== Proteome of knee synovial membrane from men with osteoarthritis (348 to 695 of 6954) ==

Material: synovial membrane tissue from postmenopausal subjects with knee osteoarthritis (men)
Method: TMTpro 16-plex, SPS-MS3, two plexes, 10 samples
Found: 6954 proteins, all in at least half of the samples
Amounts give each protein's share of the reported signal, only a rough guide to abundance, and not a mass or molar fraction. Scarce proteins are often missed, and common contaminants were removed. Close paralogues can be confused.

348. GLOD4 (Glyoxalase domain-containing protein 4) [Q9HC38]; 490 ppm
349. CCT4 (T-complex protein 1 subunit delta) [P50991]; 480 ppm
350. MAP1B (Microtubule-associated protein 1B) [P46821]; 480 ppm
351. CCT3 (T-complex protein 1 subunit gamma) [P49368]; 480 ppm
352. SERPING1 (Plasma protease C1 inhibitor) [P05155]; 480 ppm
353. ALDH6A1 (Methylmalonate-semialdehyde/malonate-semialdehyde dehydrogenase [acylating], mitochondrial) [Q02252]; 480 ppm
354. MACROH2A1 (Core histone macro-H2A.1) [O75367]; 480 ppm
355. SMC3 (Structural maintenance of chromosomes protein 3) [Q9UQE7]; 480 ppm
356. DHX9 (ATP-dependent RNA helicase A) [Q08211]; 480 ppm
357. SLC25A24 (Mitochondrial adenyl nucleotide antiporter SLC25A24) [Q6NUK1]; 480 ppm
358. AK2 (Adenylate kinase 2, mitochondrial) [P54819]; 480 ppm
359. MYO18A (Unconventional myosin-XVIIIa) [Q92614]; 480 ppm
360. PACSIN2 (Protein kinase C and casein kinase substrate in neurons protein 2) [Q9UNF0]; 480 ppm
361. XPO1 (Exportin-1) [O14980]; 480 ppm
362. ST13 (Hsc70-interacting protein) [P50502]; 480 ppm
363. NCKAP1 (Nck-associated protein 1) [Q9Y2A7]; 480 ppm
364. USO1 (General vesicular transport factor p115) [O60763]; 480 ppm
365. HSPA4 (Heat shock 70 kDa protein 4) [P34932]; 480 ppm
366. IGHG2 (Immunoglobulin heavy constant gamma 2) [P01859]; 480 ppm
367. H1-0 (Histone H1.0) [P07305]; 470 ppm
368. DMD (Dystrophin) [P11532]; 470 ppm
369. MVP (Major vault protein) [Q14764]; 470 ppm
370. SBDS (Ribosome maturation protein SBDS) [Q9Y3A5]; 470 ppm
371. UGGT1 (UDP-glucose:glycoprotein glucosyltransferase 1) [Q9NYU2]; 470 ppm
372. COL4A1 (Collagen alpha-1(IV) chain) [P02462]; 470 ppm
373. PRDX5 (Peroxiredoxin-5, mitochondrial) [P30044]; 470 ppm
374. APOE (Apolipoprotein E) [P02649]; 470 ppm
375. SNX2 (Sorting nexin-2) [O60749]; 470 ppm
376. UBR4 (E3 ubiquitin-protein ligase UBR4) [Q5T4S7]; 470 ppm
377. ERC1 (ELKS/Rab6-interacting/CAST family member 1) [Q8IUD2]; 470 ppm
378. PFN1 (Profilin-1) [P07737]; 470 ppm
379. PRPF8 (Pre-mRNA-processing-splicing factor 8) [Q6P2Q9]; 460 ppm
380. SYNE3 (Nesprin-3) [Q6ZMZ3]; 460 ppm
381. LIMA1 (LIM domain and actin-binding protein 1) [Q9UHB6]; 460 ppm
382. VDAC2 (Non-selective voltage-gated ion channel VDAC2) [P45880]; 460 ppm
383. PRDX3 (Thioredoxin-dependent peroxide reductase, mitochondrial) [P30048]; 460 ppm
384. TXNDC5 (Thioredoxin domain-containing protein 5) [Q8NBS9]; 460 ppm
385. CRTAC1 (Cartilage acidic protein 1) [Q9NQ79]; 460 ppm
386. RPN1 (Dolichyl-diphosphooligosaccharide--protein glycosyltransferase subunit 1) [P04843]; 460 ppm
387. PSMA1 (Proteasome subunit alpha type-1) [P25786]; 460 ppm
388. RPS19 (Small ribosomal subunit protein eS19) [P39019]; 460 ppm
389. DES (Desmin) [P17661]; 450 ppm
390. GOLGA4 (Golgin subfamily A member 4) [Q13439]; 450 ppm
391. CAPG (Macrophage-capping protein) [P40121]; 450 ppm
392. RPS10 (Small ribosomal subunit protein eS10) [P46783]; 450 ppm
393. PYGB (Glycogen phosphorylase, brain form) [P11216]; 450 ppm
394. SFPQ (Splicing factor, proline- and glutamine-rich) [P23246]; 450 ppm
395. RECQL (ATP-dependent DNA helicase Q1) [P46063]; 450 ppm
396. VARS1 (Valine--tRNA ligase) [P26640]; 450 ppm
397. ANXA11 (Annexin A11) [P50995]; 450 ppm
398. DOCK11 (Dedicator of cytokinesis protein 11) [Q5JSL3]; 440 ppm
399. RO60 (RNA-binding protein RO60) [P10155]; 440 ppm
400. PSMD2 (26S proteasome non-ATPase regulatory subunit 2) [Q13200]; 440 ppm
401. LMCD1 (LIM and cysteine-rich domains protein 1) [Q9NZU5]; 440 ppm
402. FTL (Ferritin light chain) [P02792]; 440 ppm
403. RTCB (RNA-splicing ligase RtcB homolog) [Q9Y3I0]; 440 ppm
404. HADH (Hydroxyacyl-coenzyme A dehydrogenase, mitochondrial) [Q16836]; 440 ppm
405. PLVAP (Plasmalemma vesicle-associated protein) [Q9BX97]; 440 ppm
406. APOC1 (Apolipoprotein C-I) [P02654]; 440 ppm
407. REEP5 (Receptor expression-enhancing protein 5) [Q00765]; 440 ppm
408. ORM2 (Alpha-1-acid glycoprotein 2) [P19652]; 440 ppm
409. FBLN1 (Fibulin-1) [P23142]; 440 ppm
410. COL4A2 (Collagen alpha-2(IV) chain) [P08572]; 440 ppm
411. CCT7 (T-complex protein 1 subunit eta) [Q99832]; 440 ppm
412. TGM2 (Protein-glutamine gamma-glutamyltransferase 2) [P21980]; 440 ppm
413. DPYSL3 (Dihydropyrimidinase-related protein 3) [Q14195]; 440 ppm
414. EMILIN2 (EMILIN-2) [Q9BXX0]; 440 ppm
415. PRKCSH (Glucosidase 2 subunit beta) [P14314]; 430 ppm
416. PSMD3 (26S proteasome non-ATPase regulatory subunit 3) [O43242]; 430 ppm
417. SOD3 (Extracellular superoxide dismutase [Cu-Zn]) [P08294]; 430 ppm
418. ADH5 (Alcohol dehydrogenase class-3) [P11766]; 430 ppm
419. PTPRC (Receptor-type tyrosine-protein phosphatase C) [P08575]; 430 ppm
420. C6 (Complement component C6) [P13671]; 430 ppm
421. COX4I1 (Cytochrome c oxidase subunit 4 isoform 1, mitochondrial) [P13073]; 420 ppm
422. CCT2 (T-complex protein 1 subunit beta) [P78371]; 420 ppm
423. ILF3 (Interleukin enhancer-binding factor 3) [Q12906]; 420 ppm
424. GOT2 (Aspartate aminotransferase, mitochondrial) [P00505]; 420 ppm
425. DOCK1 (Dedicator of cytokinesis protein 1) [Q14185]; 420 ppm
426. ECHS1 (Enoyl-CoA hydratase, mitochondrial) [P30084]; 420 ppm
427. PGD (6-phosphogluconate dehydrogenase, decarboxylating) [P52209]; 420 ppm
428. SERPIND1 (Heparin cofactor 2) [P05546]; 420 ppm
429. GPX3 (Glutathione peroxidase 3) [P22352]; 420 ppm
430. PHB1 (Prohibitin 1) [P35232]; 420 ppm
431. PGM2 (Phosphopentomutase) [Q96G03]; 420 ppm
432. CES1 (Liver carboxylesterase 1) [P23141]; 420 ppm
433. CD47 (Leukocyte surface antigen CD47) [Q08722]; 420 ppm
434. S100A10 (Protein S100-A10) [P60903]; 420 ppm
435. SUN1 (SUN domain-containing protein 1) [O94901]; 420 ppm
436. AP1B1 (AP-1 complex subunit beta-1) [Q10567]; 420 ppm
437. AK3 (GTP:AMP phosphotransferase AK3, mitochondrial) [Q9UIJ7]; 420 ppm
438. FSCN1 (Fascin) [Q16658]; 420 ppm
439. FKBP5 (Peptidyl-prolyl cis-trans isomerase FKBP5) [Q13451]; 410 ppm
440. FABP3 (Fatty acid-binding protein, heart) [P05413]; 410 ppm
441. CNN1 (Calponin-1) [P51911]; 410 ppm
442. HYOU1 (Hypoxia up-regulated protein 1) [Q9Y4L1]; 410 ppm
443. CTTN (Src substrate cortactin) [Q14247]; 410 ppm
444. OLA1 (Obg-like ATPase 1) [Q9NTK5]; 410 ppm
445. CTNNA1 (Catenin alpha-1) [P35221]; 410 ppm
446. AHCY (Adenosylhomocysteinase) [P23526]; 410 ppm
447. PSMD11 (26S proteasome non-ATPase regulatory subunit 11) [O00231]; 410 ppm
448. C2 (Complement C2) [P06681]; 410 ppm
449. EPS15 (Epidermal growth factor receptor substrate 15) [P42566]; 400 ppm
450. FTH1 (Ferritin heavy chain) [P02794]; 400 ppm
451. HMGB1 (High mobility group protein B1) [P09429]; 400 ppm
452. PDLIM1 (PDZ and LIM domain protein 1) [O00151]; 400 ppm
453. HSPA2 (Heat shock-related 70 kDa protein 2) [P54652]; 400 ppm
454. PTPN23 (Tyrosine-protein phosphatase non-receptor type 23) [Q9H3S7]; 400 ppm
455. YWHAH (14-3-3 protein eta) [Q04917]; 400 ppm
456. COLEC12 (Collectin-12) [Q5KU26]; 400 ppm
457. TINAGL1 (Tubulointerstitial nephritis antigen-like) [Q9GZM7]; 400 ppm
458. SNX5 (Sorting nexin-5) [Q9Y5X3]; 400 ppm
459. TRIM28 (Transcription intermediary factor 1-beta) [Q13263]; 400 ppm
460. CA2 (Carbonic anhydrase 2) [P00918]; 400 ppm
461. ANXA4 (Annexin A4) [P09525]; 400 ppm
462. COMP (Cartilage oligomeric matrix protein) [P49747]; 400 ppm
463. TNKS1BP1 (182 kDa tankyrase-1-binding protein) [Q9C0C2]; 400 ppm
464. ADAR (Double-stranded RNA-specific adenosine deaminase) [P55265]; 400 ppm
465. SDHA (Succinate dehydrogenase [ubiquinone] flavoprotein subunit, mitochondrial) [P31040]; 400 ppm
466. DPYD (Dihydropyrimidine dehydrogenase [NADP(+)]) [Q12882]; 400 ppm
467. APOA2 (Apolipoprotein A-II) [P02652]; 400 ppm
468. RAB7A (Ras-related protein Rab-7a) [P51149]; 390 ppm
469. VTN (Vitronectin) [P04004]; 390 ppm
470. STT3A (Dolichyl-diphosphooligosaccharide--protein glycosyltransferase subunit STT3A) [P46977]; 390 ppm
471. AP2M1 (AP-2 complex subunit mu) [Q96CW1]; 390 ppm
472. NDUFV1 (NADH dehydrogenase [ubiquinone] flavoprotein 1, mitochondrial) [P49821]; 390 ppm
473. SEC23A (Protein transport protein Sec23A) [Q15436]; 390 ppm
474. RPN2 (Dolichyl-diphosphooligosaccharide--protein glycosyltransferase subunit 2) [P04844]; 390 ppm
475. KANK2 (KN motif and ankyrin repeat domain-containing protein 2) [Q63ZY3]; 390 ppm
476. GSR (Glutathione reductase, mitochondrial) [P00390]; 390 ppm
477. SLK (STE20-like serine/threonine-protein kinase) [Q9H2G2]; 390 ppm
478. GLUD1 (Glutamate dehydrogenase 1, mitochondrial) [P00367]; 390 ppm
479. SF3B3 (Splicing factor 3B subunit 3) [Q15393]; 390 ppm
480. KARS1 (Lysine--tRNA ligase) [Q15046]; 390 ppm
481. TPM4 (Tropomyosin alpha-4 chain) [P67936]; 390 ppm
482. AK4 (Adenylate kinase 4, mitochondrial) [P27144]; 380 ppm
483. CAVIN2 (Caveolae-associated protein 2) [O95810]; 380 ppm
484. RNF213 (E3 ubiquitin-protein ligase RNF213) [Q63HN8]; 380 ppm
485. CD44 (CD44 antigen) [P16070]; 380 ppm
486. LTA4H (Leukotriene A-4 hydrolase) [P09960]; 380 ppm
487. PCYOX1 (Prenylcysteine oxidase 1) [Q9UHG3]; 380 ppm
488. MAPK1 (Mitogen-activated protein kinase 1) [P28482]; 380 ppm
489. MIA3 (Transport and Golgi organization protein 1 homolog) [Q5JRA6]; 380 ppm
490. EPHX1 (Epoxide hydrolase 1) [P07099]; 380 ppm
491. MYO6 (Unconventional myosin-VI) [Q9UM54]; 380 ppm
492. HNRNPA2B1 (Heterogeneous nuclear ribonucleoproteins A2/B1) [P22626]; 380 ppm
493. COPG1 (Coatomer subunit gamma-1) [Q9Y678]; 380 ppm
494. PSMD13 (26S proteasome non-ATPase regulatory subunit 13) [Q9UNM6]; 380 ppm
495. RPS15A (Small ribosomal subunit protein uS8) [P62244]; 380 ppm
496. CSPG4 (Chondroitin sulfate proteoglycan 4) [Q6UVK1]; 380 ppm
497. SACM1L (Phosphatidylinositol-3-phosphatase SAC1) [Q9NTJ5]; 380 ppm
498. RDX (Radixin) [P35241]; 370 ppm
499. SEPTIN9 (Septin-9) [Q9UHD8]; 370 ppm
500. CALM3 (Calmodulin-3) [P0DP25]; 370 ppm
501. EIF3CL (Eukaryotic translation initiation factor 3 subunit C-like protein) [B5ME19]; 370 ppm
502. FYCO1 (FYVE and coiled-coil domain-containing protein 1) [Q9BQS8]; 370 ppm
503. CFI (Complement factor I) [P05156]; 370 ppm
504. SF3B1 (Splicing factor 3B subunit 1) [O75533]; 370 ppm
505. MYO1D (Unconventional myosin-Id) [O94832]; 370 ppm
506. HCLS1 (Hematopoietic lineage cell-specific protein) [P14317]; 370 ppm
507. RALY (RNA-binding protein Raly) [Q9UKM9]; 370 ppm
508. ITGB2 (Integrin beta-2) [P05107]; 370 ppm
509. KLKB1 (Plasma kallikrein) [P03952]; 370 ppm
510. GOLGA3 (Golgin subfamily A member 3) [Q08378]; 370 ppm
511. FH (Fumarate hydratase, mitochondrial) [P07954]; 370 ppm
512. HIP1 (Huntingtin-interacting protein 1) [O00291]; 370 ppm
513. RPLP0 (Large ribosomal subunit protein uL10) [P05388]; 370 ppm
514. NUP93 (Nuclear pore complex protein Nup93) [Q8N1F7]; 370 ppm
515. BLVRB (Flavin reductase (NADPH)) [P30043]; 370 ppm
516. GFPT2 (Glutamine--fructose-6-phosphate aminotransferase [isomerizing] 2) [O94808]; 370 ppm
517. DDAH2 (Putative hydrolase DDAH2) [O95865]; 370 ppm
518. SNTB2 (Beta-2-syntrophin) [Q13425]; 370 ppm
519. LRRC47 (Leucine-rich repeat-containing protein 47) [Q8N1G4]; 370 ppm
520. ANKFY1 (Rabankyrin-5) [Q9P2R3]; 370 ppm
521. CAST (Calpastatin) [P20810]; 370 ppm
522. RPS9 (Small ribosomal subunit protein uS4) [P46781]; 370 ppm
523. ECH1 (Delta(3,5)-Delta(2,4)-dienoyl-CoA isomerase, mitochondrial) [Q13011]; 370 ppm
524. MECP2 (Methyl-CpG-binding protein 2) [P51608]; 360 ppm
525. AKR1A1 (Aldo-keto reductase family 1 member A1) [P14550]; 360 ppm
526. PPP2R1A (Serine/threonine-protein phosphatase 2A 65 kDa regulatory subunit A alpha isoform) [P30153]; 360 ppm
527. C7 (Complement component C7) [P10643]; 360 ppm
528. SKIC3 (Superkiller complex protein 3) [Q6PGP7]; 360 ppm
529. ACAT1 (Acetyl-CoA acetyltransferase, mitochondrial) [P24752]; 360 ppm
530. DNAJC13 (DnaJ homolog subfamily C member 13) [O75165]; 360 ppm
531. ATL3 (Atlastin-3) [Q6DD88]; 360 ppm
532. SLC25A5 (ADP/ATP translocase 2) [P05141]; 360 ppm
533. CCT6A (T-complex protein 1 subunit zeta) [P40227]; 360 ppm
534. FERMT3 (Fermitin family homolog 3) [Q86UX7]; 360 ppm
535. IARS2 (Isoleucine--tRNA ligase, mitochondrial) [Q9NSE4]; 360 ppm
536. LYVE1 (Lymphatic vessel endothelial hyaluronic acid receptor 1) [Q9Y5Y7]; 360 ppm
537. PDS5B (Sister chromatid cohesion protein PDS5 homolog B) [Q9NTI5]; 360 ppm
538. TOP2B (DNA topoisomerase 2-beta) [Q02880]; 360 ppm
539. RUVBL1 (RuvB-like 1) [Q9Y265]; 360 ppm
540. YARS1 (Tyrosine--tRNA ligase, cytoplasmic) [P54577]; 360 ppm
541. MAP1A (Microtubule-associated protein 1A) [P78559]; 360 ppm
542. AP2B1 (AP-2 complex subunit beta) [P63010]; 360 ppm
543. PSMA7 (Proteasome subunit alpha type-7) [O14818]; 360 ppm
544. FLII (Protein flightless-1 homolog) [Q13045]; 360 ppm
545. SEC31A (Protein transport protein Sec31A) [O94979]; 350 ppm
546. EIF4G1 (Eukaryotic translation initiation factor 4 gamma 1) [Q04637]; 350 ppm
547. STAT3 (Signal transducer and activator of transcription 3) [P40763]; 350 ppm
548. CUL5 (Cullin-5) [Q93034]; 350 ppm
549. BLVRA (Biliverdin reductase A) [P53004]; 350 ppm
550. MRC2 (C-type mannose receptor 2) [Q9UBG0]; 350 ppm
551. GTF2I (General transcription factor II-I) [P78347]; 350 ppm
552. CFD (Complement factor D) [P00746]; 350 ppm
553. NDUFS1 (NADH-ubiquinone oxidoreductase 75 kDa subunit, mitochondrial) [P28331]; 350 ppm
554. ATP5PO (ATP synthase peripheral stalk subunit OSCP, mitochondrial) [P48047]; 350 ppm
555. PGM5 (Phosphoglucomutase-like protein 5) [Q15124]; 350 ppm
556. ATP1A1 (Sodium/potassium-transporting ATPase subunit alpha-1) [P05023]; 350 ppm
557. EFEMP1 (EGF-containing fibulin-like extracellular matrix protein 1) [Q12805]; 350 ppm
558. DARS1 (Aspartate--tRNA ligase, cytoplasmic) [P14868]; 350 ppm
559. RPS2 (Small ribosomal subunit protein uS5) [P15880]; 350 ppm
560. MARCKS (Myristoylated alanine-rich C-kinase substrate) [P29966]; 350 ppm
561. LTBP2 (Latent-transforming growth factor beta-binding protein 2) [Q14767]; 350 ppm
562. PHLDB1 (Pleckstrin homology-like domain family B member 1) [Q86UU1]; 350 ppm
563. PC (Pyruvate carboxylase, mitochondrial) [P11498]; 350 ppm
564. FUBP1 (Far upstream element-binding protein 1) [Q96AE4]; 350 ppm
565. ACTB (Actin, cytoplasmic 1) [P60709]; 350 ppm
566. NIBAN1 (Protein Niban 1) [Q9BZQ8]; 350 ppm
567. PRKRA (Interferon-inducible double-stranded RNA-dependent protein kinase activator A) [O75569]; 350 ppm
568. SH3KBP1 (SH3 domain-containing kinase-binding protein 1) [Q96B97]; 350 ppm
569. SNTB1 (Beta-1-syntrophin) [Q13884]; 340 ppm
570. HDGF (Hepatoma-derived growth factor) [P51858]; 340 ppm
571. UQCRC2 (Cytochrome b-c1 complex subunit 2, mitochondrial) [P22695]; 340 ppm
572. SCP2 (Sterol carrier protein 2) [P22307]; 340 ppm
573. PHB2 (Prohibitin-2) [Q99623]; 340 ppm
574. PFKP (ATP-dependent 6-phosphofructokinase, platelet type) [Q01813]; 340 ppm
575. SERPINF2 (Alpha-2-antiplasmin) [P08697]; 340 ppm
576. AOX1 (Aldehyde oxidase) [Q06278]; 340 ppm
577. RACK1 (Small ribosomal subunit protein RACK1) [P63244]; 340 ppm
578. SWAP70 (Switch-associated protein 70) [Q9UH65]; 340 ppm
579. EXOC5 (Exocyst complex component 5) [O00471]; 340 ppm
580. EMILIN1 (EMILIN-1) [Q9Y6C2]; 340 ppm
581. CLTB (Clathrin light chain B) [P09497]; 340 ppm
582. SSC5D (Soluble scavenger receptor cysteine-rich domain-containing protein SSC5D) [A1L4H1]; 340 ppm
583. CPM (Carboxypeptidase M) [P14384]; 340 ppm
584. ANXA7 (Annexin A7) [P20073]; 340 ppm
585. OXCT1 (Succinyl-CoA:3-ketoacid coenzyme A transferase 1, mitochondrial) [P55809]; 340 ppm
586. TOMM70 (Mitochondrial import receptor subunit TOM70) [O94826]; 340 ppm
587. TPD52L2 (Tumor protein D54) [O43399]; 340 ppm
588. SUPT16H (FACT complex subunit SPT16) [Q9Y5B9]; 340 ppm
589. TCOF1 (Treacle protein) [Q13428]; 330 ppm
590. TRIP11 (Thyroid receptor-interacting protein 11) [Q15643]; 330 ppm
591. APCS (Serum amyloid P-component) [P02743]; 330 ppm
592. ETFB (Electron transfer flavoprotein subunit beta) [P38117]; 330 ppm
593. NME2 (Nucleoside diphosphate kinase B) [P22392]; 330 ppm
594. UBA2 (SUMO-activating enzyme subunit 2) [Q9UBT2]; 330 ppm
595. IDH2 (Isocitrate dehydrogenase [NADP], mitochondrial) [P48735]; 330 ppm
596. PDLIM5 (PDZ and LIM domain protein 5) [Q96HC4]; 330 ppm
597. RARS1 (Arginine--tRNA ligase, cytoplasmic) [P54136]; 330 ppm
598. HNRNPR (Heterogeneous nuclear ribonucleoprotein R) [O43390]; 330 ppm
599. RPL7 (Large ribosomal subunit protein uL30) [P18124]; 330 ppm
600. CTSG (Cathepsin G) [P08311]; 330 ppm
601. COL15A1 (Collagen alpha-1(XV) chain) [P39059]; 330 ppm
602. RNPEP (Aminopeptidase B) [Q9H4A4]; 330 ppm
603. DECR1 (2,4-dienoyl-CoA reductase [(3E)-enoyl-CoA-producing], mitochondrial) [Q16698]; 330 ppm
604. ESYT1 (Extended synaptotagmin-1) [Q9BSJ8]; 330 ppm
605. DDX5 (Probable ATP-dependent RNA helicase DDX5) [P17844]; 330 ppm
606. SNCG (Gamma-synuclein) [O76070]; 330 ppm
607. NIBAN2 (Protein Niban 2) [Q96TA1]; 330 ppm
608. RABEP1 (Rab GTPase-binding effector protein 1) [Q15276]; 330 ppm
609. NONO (Non-POU domain-containing octamer-binding protein) [Q15233]; 330 ppm
610. EML1 (Echinoderm microtubule-associated protein-like 1) [O00423]; 330 ppm
611. RPSA (Small ribosomal subunit protein uS2) [P08865]; 330 ppm
612. SOD2 (Superoxide dismutase [Mn], mitochondrial) [P04179]; 330 ppm
613. ALDH7A1 (Alpha-aminoadipic semialdehyde dehydrogenase) [P49419]; 330 ppm
614. HNRNPUL2 (Heterogeneous nuclear ribonucleoprotein U-like protein 2) [Q1KMD3]; 330 ppm
615. CUL3 (Cullin-3) [Q13618]; 320 ppm
616. EIF3B (Eukaryotic translation initiation factor 3 subunit B) [P55884]; 320 ppm
617. APMAP (Adipocyte plasma membrane-associated protein) [Q9HDC9]; 320 ppm
618. PCOLCE (Procollagen C-endopeptidase enhancer 1) [Q15113]; 320 ppm
619. RPL23A (Large ribosomal subunit protein uL23) [P62750]; 320 ppm
620. H6PD (GDH/6PGL endoplasmic bifunctional protein) [O95479]; 320 ppm
621. FLOT1 (Flotillin-1) [O75955]; 320 ppm
622. HSPE1 (10 kDa heat shock protein, mitochondrial) [P61604]; 320 ppm
623. EFTUD2 (116 kDa U5 small nuclear ribonucleoprotein component) [Q15029]; 320 ppm
624. KPNB1 (Importin subunit beta-1) [Q14974]; 320 ppm
625. DPP3 (Dipeptidyl peptidase 3) [Q9NY33]; 320 ppm
626. GDI2 (Rab GDP dissociation inhibitor beta) [P50395]; 320 ppm
627. HNRNPK (Heterogeneous nuclear ribonucleoprotein K) [P61978]; 320 ppm
628. SLC4A1 (Band 3 anion transport protein) [P02730]; 320 ppm
629. DCTN2 (Dynactin subunit 2) [Q13561]; 320 ppm
630. LRG1 (Leucine-rich alpha-2-glycoprotein) [P02750]; 320 ppm
631. RPL9 (Large ribosomal subunit protein uL6) [P32969]; 320 ppm
632. VAT1 (Synaptic vesicle membrane protein VAT-1 homolog) [Q99536]; 320 ppm
633. PSMC3 (26S proteasome regulatory subunit 6A) [P17980]; 320 ppm
634. IGHG3 (Immunoglobulin heavy constant gamma 3) [P01860]; 320 ppm
635. LNPEP (Leucyl-cystinyl aminopeptidase) [Q9UIQ6]; 320 ppm
636. CAP2 (Adenylyl cyclase-associated protein 2) [P40123]; 320 ppm
637. GRHPR (Glyoxylate reductase/hydroxypyruvate reductase) [Q9UBQ7]; 320 ppm
638. MYO5A (Unconventional myosin-Va) [Q9Y4I1]; 320 ppm
639. SUN2 (SUN domain-containing protein 2) [Q9UH99]; 320 ppm
640. SARS1 (Serine--tRNA ligase, cytoplasmic) [P49591]; 320 ppm
641. PFKL (ATP-dependent 6-phosphofructokinase, liver type) [P17858]; 320 ppm
642. CARS1 (Cysteine--tRNA ligase, cytoplasmic) [P49589]; 310 ppm
643. DDX46 (Probable ATP-dependent RNA helicase DDX46) [Q7L014]; 310 ppm
644. IGF2R (Cation-independent mannose-6-phosphate receptor) [P11717]; 310 ppm
645. DNM1 (Dynamin-1) [Q05193]; 310 ppm
646. HSD17B4 (Peroxisomal multifunctional enzyme type 2) [P51659]; 310 ppm
647. TMEM43 (Transmembrane protein 43) [Q9BTV4]; 310 ppm
648. CCDC93 (Coiled-coil domain-containing protein 93) [Q567U6]; 310 ppm
649. PRKAR1A (cAMP-dependent protein kinase type I-alpha regulatory subunit) [P10644]; 310 ppm
650. IARS1 (Isoleucine--tRNA ligase, cytoplasmic) [P41252]; 310 ppm
651. NUDC (Nuclear migration protein nudC) [Q9Y266]; 310 ppm
652. RPL3 (Large ribosomal subunit protein uL3) [P39023]; 310 ppm
653. AP3B1 (AP-3 complex subunit beta-1) [O00203]; 310 ppm
654. GFPT1 (Glutamine--fructose-6-phosphate aminotransferase [isomerizing] 1) [Q06210]; 310 ppm
655. CD151 (CD151 antigen) [P48509]; 310 ppm
656. SAE1 (SUMO-activating enzyme subunit 1) [Q9UBE0]; 310 ppm
657. ASS1 (Argininosuccinate synthase) [P00966]; 310 ppm
658. GATD3B (Putative glutamine amidotransferase-like class 1 domain-containing protein 3B, mitochondrial) [A0A0B4J2D5]; 310 ppm
659. UGDH (UDP-glucose 6-dehydrogenase) [O60701]; 310 ppm
660. HCFC1 (Host cell factor 1) [P51610]; 310 ppm
661. ADD1 (Alpha-adducin) [P35611]; 310 ppm
662. ITGA7 (Integrin alpha-7) [Q13683]; 310 ppm
663. RAN (GTP-binding nuclear protein Ran) [P62826]; 310 ppm
664. EZR (Ezrin) [P15311]; 310 ppm
665. EXOC7 (Exocyst complex component 7) [Q9UPT5]; 310 ppm
666. ATIC (Bifunctional purine biosynthesis protein ATIC) [P31939]; 300 ppm
667. IST1 (IST1 homolog) [P53990]; 300 ppm
668. TXN (Thioredoxin) [P10599]; 300 ppm
669. UBTF (Nucleolar transcription factor 1) [P17480]; 300 ppm
670. COPB1 (Coatomer subunit beta) [P53618]; 300 ppm
671. PEPD (Xaa-Pro dipeptidase) [P12955]; 300 ppm
672. PRKAR2A (cAMP-dependent protein kinase type II-alpha regulatory subunit) [P13861]; 300 ppm
673. AGL (Glycogen debranching enzyme) [P35573]; 300 ppm
674. COMT (Catechol O-methyltransferase) [P21964]; 300 ppm
675. AP2A1 (AP-2 complex subunit alpha-1) [O95782]; 300 ppm
676. TARS1 (Threonine--tRNA ligase 1, cytoplasmic) [P26639]; 300 ppm
677. IGHV3-7 (Immunoglobulin heavy variable 3-7) [P01780]; 300 ppm
678. OSBP (Oxysterol-binding protein 1) [P22059]; 300 ppm
679. NAMPT (Nicotinamide phosphoribosyltransferase) [P43490]; 300 ppm
680. PLIN3 (Perilipin-3) [O60664]; 300 ppm
681. RPL6 (Large ribosomal subunit protein eL6) [Q02878]; 300 ppm
682. CCAR2 (Cell cycle and apoptosis regulator protein 2) [Q8N163]; 300 ppm
683. ARHGAP1 (Rho GTPase-activating protein 1) [Q07960]; 300 ppm
684. CLIC1 (Chloride intracellular channel protein 1) [O00299]; 300 ppm
685. PSMA6 (Proteasome subunit alpha type-6) [P60900]; 300 ppm
686. PSMC1 (26S proteasome regulatory subunit 4) [P62191]; 300 ppm
687. ERLIN2 (Erlin-2) [O94905]; 300 ppm
688. CD109 (CD109 antigen) [Q6YHK3]; 290 ppm
689. MYL6 (Myosin light polypeptide 6) [P60660]; 290 ppm
690. PDCD4 (Programmed cell death protein 4) [Q53EL6]; 290 ppm
691. LRPAP1 (Alpha-2-macroglobulin receptor-associated protein) [P30533]; 290 ppm
692. SYNCRIP (Heterogeneous nuclear ribonucleoprotein Q) [O60506]; 290 ppm
693. PTGR1 (Prostaglandin reductase 1) [Q14914]; 290 ppm
694. EIF3L (Eukaryotic translation initiation factor 3 subunit L) [Q9Y262]; 290 ppm
695. HSD17B11 (Estradiol 17-beta-dehydrogenase 11) [Q8NBQ5]; 290 ppm